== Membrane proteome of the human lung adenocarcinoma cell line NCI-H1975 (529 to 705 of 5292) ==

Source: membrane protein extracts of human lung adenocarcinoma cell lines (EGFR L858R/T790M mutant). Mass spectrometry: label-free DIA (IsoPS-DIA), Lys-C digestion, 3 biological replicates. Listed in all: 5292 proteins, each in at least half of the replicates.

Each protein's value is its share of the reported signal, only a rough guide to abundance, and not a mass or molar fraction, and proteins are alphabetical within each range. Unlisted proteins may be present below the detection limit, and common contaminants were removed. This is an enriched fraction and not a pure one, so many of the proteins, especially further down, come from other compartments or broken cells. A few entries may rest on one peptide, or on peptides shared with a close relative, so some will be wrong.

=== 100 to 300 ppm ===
- ABCC1 (Multidrug resistance-associated protein 1); annotated in: cell membrane and basolateral cell membrane
- ABCC4 (ATP-binding cassette sub-family C member 4); annotated in: basolateral cell membrane and apical cell membrane
- ABCF2 (ATP-binding cassette sub-family F member 2)
- ACADVL (Very long-chain specific acyl-CoA dehydrogenase, mitochondrial); annotated in: mitochondrion
- ACAT1 (Acetyl-CoA acetyltransferase, mitochondrial); annotated in: mitochondrion
- ADCY7 (Adenylate cyclase type 7); annotated in: membrane
- AGK (Acylglycerol kinase, mitochondrial); annotated in: mitochondrion
- AHCY (Adenosylhomocysteinase); annotated in: cytoplasm and melanosome
- AIM2 (Interferon-inducible protein AIM2); annotated in: cytoplasm and inflammasome
- ALDOB (Fructose-bisphosphate aldolase B); annotated in: cytoplasm and cytosol
- ALPG (Alkaline phosphatase, germ cell type); annotated in: cell membrane
- ALPP (Alkaline phosphatase, placental type); annotated in: cell membrane
- ANLN (Anillin); annotated in: nucleus and cytoplasm
- ANO6 (Anoctamin-6); annotated in: cell membrane
- ANXA4 (Annexin A4); annotated in: zymogen granule membrane
- AP2M1 (AP-2 complex subunit mu); annotated in: cell membrane and membrane
- ARF6 (ADP-ribosylation factor 6); annotated in: cytoplasm and cytosol
- ARL6 (ADP-ribosylation factor-like protein 6); annotated in: cell projection and cilium membrane
- ARPC2 (Actin-related protein 2/3 complex subunit 2); annotated in: cytoplasm and cytoskeleton
- ARPC4 (Actin-related protein 2/3 complex subunit 4); annotated in: cytoplasm and cytoskeleton
- ATP6V0A1 (V-type proton ATPase 116 kDa subunit a 1); annotated in: cytoplasmic vesicle and clathrin-coated vesicle membrane
- ATP6V0C (V-type proton ATPase 16 kDa proteolipid subunit c); annotated in: cytoplasmic vesicle and clathrin-coated vesicle membrane
- ATP8B1 (Phospholipid-transporting ATPase IC); annotated in: cell membrane and apical cell membrane
- B4GALT1 (Beta-1,4-galactosyltransferase 1); annotated in: Golgi and cell membrane
- CAND1 (Cullin-associated NEDD8-dissociated protein 1); annotated in: cytoplasm and nucleus
- CAP1 (Adenylyl cyclase-associated protein 1); annotated in: cell membrane
- CAPN5 (Calpain-5)
- CAPNS1 (Calpain small subunit 1); annotated in: cytoplasm and cell membrane
- CAPZB (F-actin-capping protein subunit beta); annotated in: cytoplasm and cytoskeleton
- CAVIN3 (Caveolae-associated protein 3); annotated in: cytoplasm and membrane
- CCDC47 (PAT complex subunit CCDC47); annotated in: endoplasmic reticulum and rough endoplasmic reticulum membrane
- CD274 (Programmed cell death 1 ligand 1); annotated in: cell membrane and early endosome membrane
- CDK1 (Cyclin-dependent kinase 1); annotated in: nucleus and cytoplasm
- CISD2 (CDGSH iron-sulfur domain-containing protein 2); annotated in: endoplasmic reticulum and mitochondrion
- CLCN7 (H(+)/Cl(-) exchange transporter 7); annotated in: lysosome
- COPG1 (Coatomer subunit gamma-1); annotated in: cytoplasm and Golgi
- COTL1 (Coactosin-like protein); annotated in: cytoplasm and cytoskeleton
- COX6C (Cytochrome c oxidase subunit 6C); annotated in: mitochondrion
- CPNE3 (Copine-3); annotated in: nucleus and cytoplasm
- CYB5B (Cytochrome b5 type B); annotated in: mitochondrion
- DAG1 (Dystroglycan 1); annotated in: secreted and extracellular space
- DDX1 (ATP-dependent RNA helicase DDX1); annotated in: nucleus and cytoplasm
- DDX3X (ATP-dependent RNA helicase DDX3X); annotated in: cell membrane and nucleus
- DDX56 (Probable ATP-dependent RNA helicase DDX56); annotated in: nucleus and nucleolus
- DDX6 (Probable ATP-dependent RNA helicase DDX6); annotated in: cytoplasm and p-body
- DHX15 (ATP-dependent RNA helicase DHX15); annotated in: nucleus and nucleolus
- DLD (Dihydrolipoyl dehydrogenase, mitochondrial); annotated in: mitochondrion and nucleus
- EHD1 (EH domain-containing protein 1); annotated in: recycling endosome membrane and early endosome membrane
- EIF2S2 (Eukaryotic translation initiation factor 2 subunit 2); annotated in: cytoplasm and cytosol
- EIF3I (Eukaryotic translation initiation factor 3 subunit I); annotated in: cytoplasm
- EIF3L (Eukaryotic translation initiation factor 3 subunit L); annotated in: cytoplasm
- EIF5A/EIF5A2 (Eukaryotic translation initiation factor 5A-1); annotated in: cytoplasm and nucleus
- EMC1 (ER membrane protein complex subunit 1); annotated in: endoplasmic reticulum
- EPHA4 (Ephrin type-A receptor 4); annotated in: cell membrane and cell projection
- ESYT2 (Extended synaptotagmin-2); annotated in: cell membrane and endoplasmic reticulum
- ETFA (Electron transfer flavoprotein subunit alpha, mitochondrial); annotated in: mitochondrion
- ETFB (Electron transfer flavoprotein subunit beta); annotated in: mitochondrion
- EWSR1 (RNA-binding protein EWS); annotated in: nucleus and cytoplasm
- EXOC4 (Exocyst complex component 4); annotated in: midbody and midbody ring
- FAM3C (Protein FAM3C); annotated in: secreted and cytoplasmic vesicle
- FLNC (Filamin-C); annotated in: cytoplasm and membrane
- FLOT1 (Flotillin-1); annotated in: cell membrane and endosome
- GALNT7 (N-acetylgalactosaminyltransferase 7); annotated in: Golgi
- GART (Trifunctional purine biosynthetic protein adenosine-3)
- GCN1 (Stalled ribosome sensor GCN1); annotated in: cytoplasm
- GFM1 (Elongation factor G, mitochondrial); annotated in: mitochondrion
- GMPS (GMP synthase [glutamine-hydrolyzing]); annotated in: cytoplasm and cytosol
- GNB4 (Guanine nucleotide-binding protein subunit beta-4)
- GOT2 (Aspartate aminotransferase, mitochondrial); annotated in: mitochondrion and cell membrane
- GPX8 (Probable glutathione peroxidase 8); annotated in: membrane
- GTF2I (General transcription factor II-I); annotated in: cytoplasm and nucleus
- H1-10 (Histone H1.10); annotated in: nucleus and chromosome
- H2AZ1 (Histone H2A.Z); annotated in: nucleus and chromosome
- HEXB (Beta-hexosaminidase subunit beta); annotated in: lysosome and cytoplasmic vesicle
- HK1 (Hexokinase-1); annotated in: mitochondrion and cytoplasm
- HSPA4 (Heat shock 70 kDa protein 4); annotated in: cytoplasm
- HSPH1 (Heat shock protein 105 kDa); annotated in: cytoplasm
- IGSF8 (Immunoglobulin superfamily member 8); annotated in: cell membrane
- INSR (Insulin receptor); annotated in: cell membrane and late endosome
- ITM2C (Integral membrane protein 2C); annotated in: lysosome and cell membrane
- KIF5B (Kinesin-1 heavy chain); annotated in: cytoplasm and cytoskeleton
- KPNA4 (Importin subunit alpha-3); annotated in: cytoplasm and nucleus
- KTN1 (Kinectin); annotated in: endoplasmic reticulum
- LMAN1 (Protein ERGIC-53); annotated in: endoplasmic reticulum and Golgi
- LSR (Lipolysis-stimulated lipoprotein receptor); annotated in: cell membrane and cell junction
- MAP4 (Microtubule-associated protein 4); annotated in: cytoplasm and cytoskeleton
- MBOAT7 (Membrane-bound acylglycerophosphatidylinositol O-acyltransferase MBOAT7); annotated in: endoplasmic reticulum
- MCM6 (DNA replication licensing factor MCM6); annotated in: nucleus and chromosome
- MELTF (Melanotransferrin); annotated in: cell membrane
- MET (Hepatocyte growth factor receptor); annotated in: membrane and secreted
- MMP2 (72 kDa type IV collagenase); annotated in: secreted and extracellular space
- MRPL11 (Large ribosomal subunit protein uL11m); annotated in: mitochondrion
- MSH6 (DNA mismatch repair protein Msh6); annotated in: nucleus and chromosome
- MYBPC3 (Myosin-binding protein C, cardiac-type)
- NCEH1 (Neutral cholesterol ester hydrolase 1); annotated in: cell membrane and microsome
- NCKAP1 (Nck-associated protein 1); annotated in: cell membrane and cell projection
- NDUFB9 (NADH dehydrogenase [ubiquinone] 1 beta subcomplex subunit 9); annotated in: mitochondrion
- NOC2L (Nucleolar complex protein 2 homolog); annotated in: nucleus and nucleoplasm
- NSF (Vesicle-fusing ATPase); annotated in: cytoplasm
- NSUN5 (28S rRNA (cytosine-C(5))-methyltransferase); annotated in: nucleus and nucleolus
- OPA1 (Dynamin-like GTPase OPA1, mitochondrial); annotated in: mitochondrion
- PLCB2 (1-phosphatidylinositol 4,5-bisphosphate phosphodiesterase beta-2)
- PLK4 (Serine/threonine-protein kinase PLK4); annotated in: cytoplasm and cytoskeleton
- PPIC (Peptidyl-prolyl cis-trans isomerase C); annotated in: cytoplasm
- PPP2R1A (Serine/threonine-protein phosphatase 2A 65 kDa regulatory subunit A alpha isoform); annotated in: cytoplasm and nucleus
- PREB (Guanine nucleotide-exchange factor SEC12); annotated in: endoplasmic reticulum and nucleus
- PRPF6 (Pre-mRNA-processing factor 6); annotated in: nucleus and nucleoplasm
- PRPF8 (Pre-mRNA-processing-splicing factor 8); annotated in: nucleus
- PSMA1 (Proteasome subunit alpha type-1); annotated in: cytoplasm and nucleus
- PSMD2 (26S proteasome non-ATPase regulatory subunit 2)
- PSME1 (Proteasome activator complex subunit 1)
- PTBP1 (Polypyrimidine tract-binding protein 1); annotated in: nucleus
- PTRH2 (Peptidyl-tRNA hydrolase 2, mitochondrial); annotated in: mitochondrion
- RAB18 (Ras-related protein Rab-18); annotated in: endoplasmic reticulum and Golgi
- RAB8A (Ras-related protein Rab-8A); annotated in: cell membrane and Golgi
- RAD23B (UV excision repair protein RAD23 homolog B); annotated in: nucleus and cytoplasm
- RETSAT (All-trans-retinol 13,14-reductase); annotated in: endoplasmic reticulum
- RFC4 (Replication factor C subunit 4); annotated in: nucleus
- RHOG (Rho-related GTP-binding protein RhoG); annotated in: cell membrane
- RPL29 (Large ribosomal subunit protein eL29); annotated in: cytoplasm
- RPL30 (Large ribosomal subunit protein eL30); annotated in: cytoplasm
- RPL34 (Large ribosomal subunit protein eL34); annotated in: cytoplasm and cytosol
- RPS26 (Small ribosomal subunit protein eS26); annotated in: cytoplasm and cytosol
- RRBP1 (Ribosome-binding protein 1); annotated in: endoplasmic reticulum
- RUVBL1 (RuvB-like 1); annotated in: nucleus and nucleoplasm
- SEC61A2 (Protein transport protein Sec61 subunit alpha isoform 2); annotated in: endoplasmic reticulum
- SELENOI (Ethanolaminephosphotransferase 1); annotated in: endoplasmic reticulum
- SEMA7A (Semaphorin-7A); annotated in: cell membrane
- SEPTIN10 (Septin-10); annotated in: cytoplasm and cytoskeleton
- SERBP1 (SERPINE1 mRNA-binding protein 1); annotated in: cytoplasm and nucleus
- SERPINH1 (Serpin H1); annotated in: endoplasmic reticulum
- SF3A1 (Splicing factor 3A subunit 1); annotated in: nucleus
- SF3A3 (Splicing factor 3A subunit 3); annotated in: nucleus
- SFXN1 (Sideroflexin-1); annotated in: mitochondrion
- SLC25A11 (Mitochondrial 2-oxoglutarate/malate carrier protein); annotated in: mitochondrion
- SLC25A24 (Mitochondrial adenyl nucleotide antiporter SLC25A24); annotated in: mitochondrion
- SLC25A4 (ADP/ATP translocase 1); annotated in: mitochondrion and membrane
- SLC26A2 (Sulfate transporter); annotated in: cell membrane and apical cell membrane
- SLC4A2 (Anion exchange protein 2); annotated in: apical cell membrane and basolateral cell membrane
- SLC6A6 (Sodium- and chloride-dependent taurine transporter); annotated in: cell membrane
- SMARCA5 (SWI/SNF-related matrix-associated actin-dependent regulator of chromatin subfamily A member 5); annotated in: nucleus and chromosome
- SMC3 (Structural maintenance of chromosomes protein 3); annotated in: nucleus and chromosome
- SMC4 (Structural maintenance of chromosomes protein 4); annotated in: nucleus and cytoplasm
- SND1 (Staphylococcal nuclease domain-containing protein 1); annotated in: cytoplasm and nucleus
- SNRPA1 (U2 small nuclear ribonucleoprotein A'); annotated in: nucleus
- SNRPB/SNRPN (Small nuclear ribonucleoprotein-associated proteins B and B'); annotated in: cytoplasm and cytosol
- SPINT1 (Kunitz-type protease inhibitor 1); annotated in: secreted and cytoplasm
- SPPL2A (Signal peptide peptidase-like 2A); annotated in: late endosome membrane and lysosome
- SPTLC1 (Serine palmitoyltransferase 1); annotated in: endoplasmic reticulum
- SQSTM1 (Sequestosome-1); annotated in: cytoplasmic vesicle and autophagosome
- SRRT (Serrate RNA effector molecule homolog); annotated in: nucleus and nucleoplasm
- SSR4 (Translocon-associated protein subunit delta); annotated in: endoplasmic reticulum
- ST13 (Hsc70-interacting protein); annotated in: cytoplasm
- STN1 (CST complex subunit STN1); annotated in: nucleus and chromosome
- STT3B (Dolichyl-diphosphooligosaccharide--protein glycosyltransferase subunit STT3B); annotated in: endoplasmic reticulum
- STX12 (Syntaxin-12); annotated in: endosome membrane and Golgi
- SYPL1 (Synaptophysin-like protein 1); annotated in: cytoplasmic vesicle membrane and melanosome
- TAP2 (Antigen peptide transporter 2); annotated in: endoplasmic reticulum
- TBL2 (Transducin beta-like protein 2)
- TESC (Calcineurin B homologous protein 3); annotated in: nucleus and cytoplasm
- TFG (Protein TFG); annotated in: endoplasmic reticulum
- TIMM44 (Mitochondrial import inner membrane translocase subunit TIM44); annotated in: mitochondrion
- TM9SF3 (Transmembrane 9 superfamily member 3); annotated in: membrane
- TMEM167A (Protein kish-A); annotated in: Golgi
- TMEM214 (Transmembrane protein 214); annotated in: endoplasmic reticulum
- TNFRSF10A (Tumor necrosis factor receptor superfamily member 10A); annotated in: cell membrane and membrane raft
- TRIM25 (E3 ubiquitin/ISG15 ligase TRIM25); annotated in: cytoplasm and stress granule
- TTMP (TPA-induced transmembrane protein); annotated in: endoplasmic reticulum and cell membrane
- TXNDC5 (Thioredoxin domain-containing protein 5); annotated in: endoplasmic reticulum
- UBE2I (SUMO-conjugating enzyme UBC9); annotated in: nucleus and cytoplasm
- UQCRC1 (Cytochrome b-c1 complex subunit 1, mitochondrial); annotated in: mitochondrion
- VAMP8 (Vesicle-associated membrane protein 8); annotated in: lysosome and early endosome membrane
- WDR1 (WD repeat-containing protein 1); annotated in: cytoplasm and cytoskeleton
- WDR3 (WD repeat-containing protein 3); annotated in: nucleus and nucleolus
- WLS (Protein wntless homolog); annotated in: Golgi and cytoplasmic vesicle membrane
- YIPF4 (Protein YIPF4); annotated in: Golgi
- YWHAQ (14-3-3 protein theta); annotated in: cytoplasm